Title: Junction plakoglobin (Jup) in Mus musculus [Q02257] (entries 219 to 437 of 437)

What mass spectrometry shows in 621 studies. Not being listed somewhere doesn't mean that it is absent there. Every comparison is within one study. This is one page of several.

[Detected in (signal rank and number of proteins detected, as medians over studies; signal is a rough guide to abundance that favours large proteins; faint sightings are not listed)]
muscle-tendon junction | rank 2400 of 3400 (1 study)
subcutaneous white adipose tissue | rank 3400 of 7100 (2 studies, 2900 to 3900)
primary myoblasts | rank 2900 of 5000 (2 studies, 2100 to 3600)
natural killer cells | rank 2800 of 4600 (1 study)
head | rank 3100 of 5800 (1 study)
tendon | rank 2500 of 3600 (1 study)
gonadal white adipocytes | rank 3600 of 7600 (1 study)
neocortex | rank 3000 of 5100 (1 study)
skin fibroblasts | rank 3100 of 5400 (1 study)
inhibitory forebrain neurons | rank 2600 of 3800 (1 study)
embryonic cerebral cortex | rank 3300 of 6200 (2 studies, 2400 to 4200)
MIN6 cells | rank 4000 of 8300 (1 study)
hippocampal neurons | rank 3800 of 7300 (2 studies, 3100 to 4400)
spleen | rank 4000 of 7800 (8 studies, middle half 2800 to 4700)
CLU177 cells | rank 2900 of 4100 (1 study)
skeletal muscle | rank 3200 of 4600 (5 studies, 230 to 4300)
peritoneal macrophages | rank 3900 of 6800 (1 study)
calvarial osteoblasts | rank 3300 of 4800 (1 study)
CD8+ T cells | rank 4000 of 7100 (5 studies, 1900 to 5300)
marginal zone B cells | rank 3400 of 4900 (1 study)
spermatocytes | rank 4200 of 7000 (1 study)
lymph node T cells | rank 4200 of 7000 (1 study)
hypothalamus | rank 4200 of 6300 (5 studies, 760 to 4400)
MutuDC cells | rank 4200 of 6400 (1 study)
spinal cord macrophages | rank 4900 of 8400 (1 study)
NSC-34 cells | rank 4400 of 6300 (1 study)
hippocampal graft (Homo sapiens with Mus musculus) | rank 5000 of 7600 (1 study)

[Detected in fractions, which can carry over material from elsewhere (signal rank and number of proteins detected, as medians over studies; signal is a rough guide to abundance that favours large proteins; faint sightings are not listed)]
striatum synaptosomes, synaptosomes | rank 66 of 2500 (1 study)
TKE2 cells, extracellular vesicles | rank 46 of 1200 (1 study)
C2C12 cells, nucleus | rank 130 of 5800 (1 study)
dermal microvascular endothelial cells, extracellular vesicles | rank 140 of 3300 (1 study)
embryonic stem cells, cell surface | rank 91 of 1000 (1 study)
dental epithelium, cytoplasm | rank 84 of 790 (1 study)
small intestine, extracellular vesicles | rank 91 of 900 (1 study)
brain and spinal cord, myelin | rank 200 of 4400 (1 study)
heart, membranes | rank 220 of 4900 (1 study)
hepatic stellate cells, cytosol | rank 190 of 3100 (1 study)
bone marrow-derived macrophages, culture medium | rank 130 of 1200 (1 study)
lung, soluble fraction | rank 170 of 1900 (1 study)
primary neurons, culture medium | rank 84 of 450 (2 studies, 52 to 120)
striatum, synaptosomes | rank 360 of 7800 (1 study)
brain, amyloid plaques | rank 100 of 610 (1 study)
blood serum, chylomicrons | rank 79 of 320 (1 study)
lung, nuclear extract | rank 410 of 7400 (1 study)
intestinal organoids, mitochondria | rank 260 of 2700 (1 study)
hepatocytes, culture medium | rank 190 of 1400 (1 study)
lung, integral membranes | rank 240 of 2200 (1 study)
heart, decellularized extracellular matrix | rank 270 of 2600 (1 study)
3T3-J2 fibroblasts, culture medium | rank 180 of 1100 (1 study)
pancreas, extracellular matrix-enriched fraction | rank 210 of 1200 (1 study)
embryonic stem cells, mitotic chromosomes | rank 340 of 3100 (1 study)
C2C12 cells, extracellular vesicles | rank 140 of 540 (1 study)
T cells, extracellular vesicles | rank 150 of 620 (1 study)
cortical cultures, culture medium (Mus musculus with Human alphaherpesvirus 1) | rank 320 of 2600 (1 study)
dermal fibroblasts, culture medium | rank 210 of 1100 (2 studies, 58 to 360)
blood serum, VLDL | rank 200 of 960 (1 study)
lung, insoluble fraction | rank 290 of 2000 (1 study)
placenta, extracellular vesicles | rank 280 of 1200 (1 study)
pluripotent stem cells, chromatin | rank 620 of 5600 (1 study)
small intestinal epithelial cells, cytosol | rank 590 of 4900 (1 study)
brain, myelin | rank 350 of 1600 (1 study)
4T1 cells, extracellular vesicles | rank 300 of 1100 (1 study)
cerebellar neurons, axons | rank 310 of 1100 (1 study)
cortical cultures, culture medium | rank 460 of 2500 (1 study)
spinal cord, insoluble fraction | rank 580 of 3800 (1 study)
intestine, integral membranes | rank 420 of 1900 (1 study)
brain microvessels, microvascular fragments | rank 920 of 9100 (1 study)
epiblast stem cells, chromatin | rank 610 of 4000 (1 study)
embryonic fibroblasts, membranes | rank 600 of 3700 (1 study)
stem cells, chromatin | rank 700 of 4600 (1 study)
iKras PDAC cells, RNA-bound proteins (OOPS interface) | rank 490 of 2200 (1 study)
blood plasma, extracellular vesicles | rank 450 of 1700 (2 studies, 410 to 500)
retina, membranes | rank 720 of 4200 (1 study)
hepatic stellate cells, membranes | rank 720 of 3900 (1 study)
brain, membranes | rank 730 of 3900 (3 studies, 640 to 900)
lung, extracellular vesicles | rank 600 of 2600 (1 study)
MC3T3-E1 cells, matrix vesicles | rank 470 of 1600 (1 study)
hippocampus, synaptic membranes | rank 640 of 2900 (1 study)
prefrontal cortex, synaptic membranes | rank 660 of 3100 (1 study)
small intestinal epithelial cells, membranes | rank 950 of 6400 (1 study)
heart, mitochondria | rank 600 of 2500 (2 studies, 300 to 890)
C2C12 cells, cytoplasm | rank 1000 of 6900 (1 study)
liver, extracellular matrix | rank 640 of 2800 (1 study)
pancreas, soluble fraction | rank 780 of 4000 (1 study)
cerebral cortex, synaptoneurosomes | rank 1200 of 8600 (1 study)
mesothelial cells, cytosol | rank 640 of 2600 (1 study)
primary myoblasts, cytoplasm | rank 790 of 3800 (1 study)
iKras PDAC cells, OOPS organic phase | rank 660 of 2600 (1 study)
dental epithelium, nucleus | rank 570 of 2000 (1 study)
liver, nuclear extract | rank 1200 of 6500 (1 study)
heart left ventricle, soluble fraction | rank 960 of 3800 (1 study)
embryonic stem cells, nucleus | rank 1300 of 6700 (1 study)
striatum, synaptic membranes | rank 860 of 3000 (1 study)
embryonic stem cells, cytosol | rank 930 of 3300 (1 study)
brain, extracellular vesicles | rank 1000 of 3700 (1 study)
embryonic stem cells, chromatin | rank 1100 of 4200 (3 studies, 820 to 1700)
embryonic stem cells, nuclear extract | rank 1100 of 3800 (1 study)
bone marrow neutrophils, neutrophil extracellular traps (Mus musculus with SFTS virus) | rank 1200 of 4200 (1 study)
liver, cytoplasm | rank 1700 of 6600 (1 study)

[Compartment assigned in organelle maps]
plasma membrane | liver, E14TG2a cells

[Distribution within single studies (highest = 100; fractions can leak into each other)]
glomerular endothelial cells 100, mesangial cells 12, podocytes 9
liver 100, kidney 95, brain 57
lung 100, kidney 2
cultured microglia 100, microglia 42, BV-2 cells 6
cerebellum 100, cerebral cortex 61, hippocampus 44
liver 100, kidney 81, brain 52
heart 100, stomach 62, lung 58, large intestine 34, down to bone marrow 3
paw skin 100, sciatic nerve 4, dorsal root ganglion 2, dorsal spinal cord 2
fractions of neural stem cells: nucleus 100, whole 45, cytosol 43
cerebellum 100, olfactory bulb 67, striatum 58, tectum 54, down to hippocampus 40
fractions of 4T1 cells: small extracellular vesicles 100, motile vesicles 86, large extracellular vesicles 64, blebbisomes 57, down to 2800 g pellet 41

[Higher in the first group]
primary B cells from mouse lymph nodes, activated in culture | rapamycin vs no rapamycin, both with anti-IgM + anti-CD40 + IL-4 | 2.1x (n=3)
biceps femoris muscle of young mice | voluntary wheel running vs sedentary, female mice at ZT4 | 1.5x (n=3)
blastocysts from C57BL/6J female x PWK/PhJ male mice, cultured in vitro from 8-cell embryos vs full-grown oocytes of C57BL/6J female mice | blastocyst vs full-grown oocyte | 320x (n=2)
single pre-implantation mouse embryos | L-carnitine vs none, both under mTOR inhibitor for 5 days | 1.8x (n=4)
membrane fraction of bone marrow cells from INR leukemic mice co-cultured with bone marrow endothelial cells | Compound 27 Elovl1 inhibitor (7 days) vs vehicle | 2.1x (n=3)
EpCAM+ colonic epithelial cells sorted from distal colon of C57BL/6 mice | wild-type C. rodentium-attached cells (6 dpi) vs uninfected | 1.3x (n=3)
cultured early preimplantation embryos of mice | untreated culture for 12 h vs 0 h | 12x (n=2)
mouse EPP2 pancreatic cancer cells with doxycycline-induced Cas9 | Elp3 knockout vs control, both DMSO | 1.5x (n=5)
mouse EPP2 pancreatic cancer cells with doxycycline-induced Cas9 | Ctu1 knockout vs control, both with 50 nM rapamycin | 1.7x (n=5)
mouse EPP2 pancreatic cancer cells with doxycycline-induced Cas9 | Elp3 knockout vs control, both with 50 nM rapamycin | 2.3x (n=5)
mouse EPP2 pancreatic cancer cells with doxycycline-induced Cas9 | 50 nM rapamycin (40 h) vs DMSO in Ctu1 knockout cells | 1.7x (n=5)
mouse EPP2 pancreatic cancer cells with doxycycline-induced Cas9 | 50 nM rapamycin (40 h) vs DMSO in Elp3 knockout cells | 1.7x (n=5)
hearts of mice | Rbm20-R636Q homozygous (DCM) vs wild type, both given PBS | 1.3x (n=4)
inguinal white adipose tissue of adult male C57BL/6J mice | high-fat diet-induced obesity vs chow-fed control | 1.7x (n=5)
kidney of adult mice | unilateral ureteral obstruction vs sham operation | 4.1x (n=5)
quiescent primary lung fibroblasts from mice, grown to confluence in culture | 32 °C vs 37 °C, both in 350 mOsm/l medium | 1.7x (n=2)
acutely isolated (CD11b MACS) microglia from mice | Cln3Δex7/8 homozygous vs control, at 12 months of age | 2.6x (n=4)
oocyte-like cells (mini-oocytes) induced in culture from mouse embryonic stem cells vs fully grown oocytes collected from ovaries of mice | 4F mini-oocytes (day 21) vs in vivo fully grown oocytes | 1.9x (n=3)
oocyte-like cells (mini-oocytes) induced in culture from mouse embryonic stem cells vs fully grown oocytes collected from ovaries of mice | 8F mini-oocytes (day 21) vs in vivo fully grown oocytes | 2x (n=3)
neocortex lysate of CD-1 mice | E15.5 vs E14 | 2.4x (n=3)
neural stem cells differentiated in culture from mouse E14 embryonic stem cells | Mettl9 knockout vs wild type | 1.6x (n=3)
NIH3T3 mouse fibroblast stable clones expressing human Erk1 | day 3 vs day 1 after plating, wild-type Erk1 | 2.3x (n=3)
primary myoblasts isolated from mouse gastrocnemius muscle and expanded in culture | ERK inhibitor (24 h) vs DMSO | 2.3x (n=3)
tail tendon of 18-week-old female C57BL/6J mice, high-salt and SDS extract fraction | oim/oim vs wild type, C57BL/6J background | 3.5x (n=3)
testis of six-week-old male C57 mice | NHWD870 (4 mg/kg, 3 weeks) vs untreated | 1.4x (n=3)

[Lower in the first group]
splenic B cells from Cd23-cre mice activated for 24 h on CD40L-expressing feeder cells with IL-4 | Eif4a1 knockout vs wild type | 2.9x (n=3)
adipocyte-derived extracellular vesicles from epididymal white adipose tissue of male C57BL/6J mice, isolated by ultracentrifugation | obese vs lean mice, ultracentrifugation-isolated AdEVs | 2.9x (n=4)
B cells purified from lymph nodes of adult C57BL/6 mice | anti-IgM (40 h) vs naive | 14x (n=3)
B cells purified from lymph nodes of adult C57BL/6 mice | anti-IgM + anti-CD40 (40 h) vs naive | 10x (n=3)
B cells purified from lymph nodes of adult C57BL/6 mice | anti-IgM + anti-CD40 + IL-4 (40 h) vs naive | 5.8x (n=3)
B cells purified from lymph nodes of adult C57BL/6 mice | anti-IgM + IL-4 (40 h) vs naive | 17x (n=3)
single pre-implantation mouse embryos | FOXO inhibitor vs none, both with L-carnitine under mTOR inhibitor for 2 days | 1.7x (n=4)
single pre-implantation mouse embryos | FOXO inhibitor vs none, both with L-carnitine under mTOR inhibitor for 5 days | 1.7x (n=5)
mouse embryonic fibroblasts and early iPSC colonies during reprogramming with Yamanaka factors | CYLD-deficient vs wild-type, day 4 of reprogramming | 2.3x (n=3)
mouse embryonic fibroblasts and early iPSC colonies during reprogramming with Yamanaka factors | day 3 vs day 0 of reprogramming, CYLD-deficient | 1.8x (n=3)
cultured early preimplantation embryos of mice | cycloheximide (12 h) vs untreated (12 h) | 8.1x (n=2)
mouse embryonic stem cells (E14TG2a) differentiated towards epiblast-like cells | 48 h of epiblast-like cell induction vs untreated | 3.1x (n=4)
mouse embryonic stem cells (E14TG2a) differentiated towards epiblast-like cells | 72 h of epiblast-like cell induction vs untreated | 2.8x (n=4)
epiblast-like cells differentiated for 48 h from mouse J1 embryonic stem cells vs naive mouse J1 embryonic stem cells cultured in 2i/LIF | epiblast-like cells (48 h differentiation) vs naive embryonic stem cells, both wild type | 4.4x (n=3)
mouse embryonic stem cell-derived gastruloids | 48 h vs 0 h | 1.5x (n=3)
mouse embryonic stem cell-derived gastruloids | 96 h vs 0 h | 2.1x (n=3)
mouse embryonic stem cell-derived gastruloids | 120 h vs 0 h | 2.8x (n=3)
mouse embryonic stem cell-derived gastruloids | 72 h vs 0 h | 3.4x (n=3)
medium conditioned for 24 h by gonadal white adipose tissue adipocytes from high-fat-diet-fed mice | medium from Atg7 knockout adipocytes vs medium from wild type adipocytes, both on high-fat diet | 3.6x (n=4)
heart of young mice | cardiac-specific Cox10 knockout vs wild type | 1.3x (n=5)
RNA-crosslinked protein interface fraction (OOPS) of mouse iKras pancreatic ductal adenocarcinoma cells | Kras G12D induction (doxycycline 24 h) vs uninduced | 1.9x (n=6)
organic phase (non-RNA-bound) protein fraction (OOPS) of mouse iKras pancreatic ductal adenocarcinoma cells | Kras G12D induction (doxycycline 24 h) vs uninduced | 1.7x (n=8)
immortalized mouse macrophages with CRISPR MARCKS knockout | LPS (6 h) vs untreated, in MARCKS knockout cells | 3.1x (n=3)
immortalized mouse macrophages with CRISPR MARCKS knockout | LPS (24 h) vs untreated, in MARCKS knockout cells | 2.8x (n=3)
Slc33a1 knockout KPK mouse lung cancer cells | Slc33a1 knockout with empty vector vs Slc33a1 cDNA add-back | 1.4x (n=3)
mitochondria isolated from liver of adult C3H/HeJ mice | DEN-induced tumor vs saline-treated liver | 1.8x (n=8)
mitochondria isolated from liver of adult C3H/HeJ mice | DEN-induced tumor vs nontumor tissue of DEN-treated mice | 1.6x (n=9)
ultrapure mitochondria isolated from liver of adult male C57BL/6N mice on a chow diet | IMT vs vehicle, both on a chow diet | 2.5x (n=3)
lung of adult male C57BL/6 mice | LPS plus insulin vs saline control | 1.5x (n=3)
lung tissue of mice | bleomycin-induced fibrosis at day 28 vs healthy day 0 | 1.6x (n=4)
lung tissue of mice | bleomycin vs saline, in Vcan heterozygous mice | 3.4x (n=3)
mouse lung tumor-derived cells expressing Eml4-Alk variant 1 | alectinib vs DMSO | 4x (n=4)
mouse lung tumor-derived cells expressing Eml4-Alk variant 1 | lorlatinib vs DMSO | 2.4x (n=4)
mouse MBEC4 brain microvascular endothelial cells | low arginine vs normal arginine medium, both with DMSO | 1.5x (n=3)
mouse MBEC4 brain microvascular endothelial cells | low arginine vs normal arginine medium, both with GCN2iB | 1.5x (n=3)
matrix vesicles isolated from extracellular matrix of MC3T3-E1 mouse osteoblast cultures | day 21 vs day 7 of osteogenic differentiation | 1.3x (n=3)
right ventricle of mice | Pkp2 conditional knockout vs control | 1.4x (n=5)
sorted male germ cells from mouse testis | early pachytene vs zygotene spermatocytes | 1.8x (n=3)
tears of adult female mice | corneal abrasion (18 h) vs basal, in Pax6+/+ mice | 1.7x (n=5)

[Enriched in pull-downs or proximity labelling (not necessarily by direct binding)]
streptavidin pull-downs of biotinylated proteins from mouse cortical neurons | PSD95 turboID vs cytosolic turboID | 2.7x (n=2)
streptavidin pull-downs of BirA*-fusion proximity labeling in mouse embryonic fibroblasts (MEFs) | BirA*-Roquin-1 pull-down vs BirA* alone | 3.7x (n=4)
TurboID streptavidin pull-downs from mouse embryonic fibroblast cells | TurboID pull-down vs general negative control | 2.9x (n=5)
streptavidin pull-downs from mouse embryonic stem cells stably expressing BirA* fusion proteins | BirA*-LSD1 pull-down vs BirA*-NLS, before retinoic acid | 5.2x (n=4)
pull-downs from nucleoplasmic fractions of livers of wild-type mice vs pull-downs from pooled nucleoplasmic and nucleolar fractions of livers of wild-type mice | BMAL1 pull-down vs IgG, nucleoplasmic fraction at ZT20 | 3.1x (n=4)
pull-downs from nucleolar fractions of livers of wild-type mice vs pull-downs from pooled nucleoplasmic and nucleolar fractions of livers of wild-type mice | BMAL1 pull-down vs IgG, nucleolar fraction at ZT20 | 3.5x (n=4)
immunoprecipitates from liver nuclear extracts of mice | anti-PER2 immunoprecipitation vs IgG control, wild-type extract | 4.1x (n=2)
chromatin immunoprecipitates from formaldehyde-crosslinked lung of C57BL/6N mice | BMAL1 pull-down vs IgG control, ZT4 | 2.1x (n=3)
chromatin immunoprecipitates from formaldehyde-crosslinked lung of C57BL/6N mice | BMAL1 pull-down vs IgG control, ZT7 | 2.5x (n=3)
streptavidin pull-downs from mouse N2a cells stably expressing myc-APEX2-CCNF | APEX2-CCNF biotinylation with biotin-phenol vs without biotin-phenol | 17x (n=3)
nucleic acid affinity pull-downs from lysates of mouse RAW 264.7 macrophages | poly(A:U) vs poly(U) | 2.9x (n=4)
streptavidin pull-downs of nuclear fractions from mouse squamous cell carcinoma cells expressing FAK | Hic-5-BirA* pull-down vs BirA* empty vector pull-down | quantified only in Hic-5-BirA* (n=3)

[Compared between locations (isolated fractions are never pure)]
Mus musculus | brain capillary fraction vs whole brain lysate | 2.9x higher (n=4)
Mus musculus synaptic membranes | cerebellum vs hippocampus, males | 2.4x lower (n=4)
Mus musculus | cerebellum vs frontal cortex | 2.1x higher (n=8)
FACS-sorted cells from mouse embryonic stem cell-derived gastruloids | BFP-positive vs reporter-negative cells | 2.3x higher (n=3)
FACS-sorted cells from mouse embryonic stem cell-derived gastruloids | RFP-positive vs reporter-negative cells | 3.7x higher (n=3)
laser-capture microdissected regions of mouse small intestine | crypt region (Paneth cell-enriched) vs smooth muscle | 2.3x higher (n=3)
Mus musculus | kidney vs brain | 1.6x higher (n=2)
Mus musculus | kidney vs brain | 1.5x higher (n=2)
Mus musculus nuclear extract | kidney vs liver, ZT4 | 2.4x lower (n=3)
Mus musculus nuclear extract | kidney vs liver, ZT7 | 1.9x lower (n=3)
Mus musculus | liver vs brain | 1.8x higher (n=2)
Mus musculus | liver vs brain | 1.9x higher (n=2)
Mus musculus | lung vs kidney | 36x higher (n=3)
Mus musculus membranes | lung vs liver | 18x higher (n=3)
Mus musculus nuclear extract | lung vs liver, ZT7 | 2.7x higher (n=3)
Mus musculus nuclear extract | lung vs liver, ZT10 | 4x higher (n=3)
Mus musculus | mesangial cells vs endothelial cells | 8.4x lower (n=5)
mouse neural stem cells | nucleus vs whole cell input | 2.2x higher (n=4)
mouse neural stem cells | nucleus vs cytosol | 2.2x higher (n=4)
Mus musculus | podocytes vs endothelial cells | 11x lower (n=5)
Mus musculus | epithelial cell-enriched fraction vs whole jejunum tissue | 1.7x higher (n=9)

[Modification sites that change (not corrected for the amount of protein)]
S182 phosphorylation (Q02257): ULK1/ULK2 double knockout mouse embryonic fibroblasts | HBSS starvation (1 h) vs fed DMEM, in ULK1-re-expressing cells | 2.7x higher (n=5)
S182 phosphorylation (Q02257): quiescent primary lung fibroblasts from mice, grown to confluence in culture | 32 °C vs 37 °C, both in 350 mOsm/l medium | 1.8x higher (n=2)
S182 phosphorylation (Q02257): mouse NIH3T3 cell clones stably expressing human Erk1 | day 3 vs day 1 after plating, Erk1 R84S | 2.3x higher (n=3)
S182 phosphorylation (Q02257): mouse NMuMG mammary epithelial cells stably expressing the indicated construct | Fgfr2 lacking exon 18 vs full-length Fgfr2 | 1.6x lower (n=4)
S665 phosphorylation (Q02257): ULK1/ULK2 double knockout mouse embryonic fibroblasts | HBSS starvation (1 h) vs fed DMEM, in ULK1-re-expressing cells | 2.4x higher (n=5)
S665 phosphorylation (Q02257): liver of mice | long-acting glucagon analogue vs vehicle, chow diet | 2.4x higher (n=4)
S665 phosphorylation (Q02257): quiescent primary lung fibroblasts from mice, grown to confluence in culture | 450 mOsm/l medium vs 350 mOsm/l control, both at 37 °C | 1.5x higher (n=2)
S665 phosphorylation (Q02257): quiescent primary lung fibroblasts from mice, grown to confluence in culture | 32 °C vs 37 °C, both in 350 mOsm/l medium | 2.8x higher (n=2)
S665 phosphorylation (Q02257): mouse NIH3T3 cell clones stably expressing human Erk1 | day 3 vs day 1 after plating, Erk1 R84H | 3.2x higher (n=3)
S665 phosphorylation (Q02257): mouse NMuMG mammary epithelial cells stably expressing the indicated construct | Fgfr2 lacking exon 18 fused to Bicc1 vs full-length Fgfr2 fused to Bicc1 | 2x lower (n=3)
Y480 phosphotyrosine (Q02257): mouse NMuMG mammary epithelial cells stably expressing the indicated construct | Fgfr2 lacking exon 18 vs full-length Fgfr2 | 3.5x lower (n=3)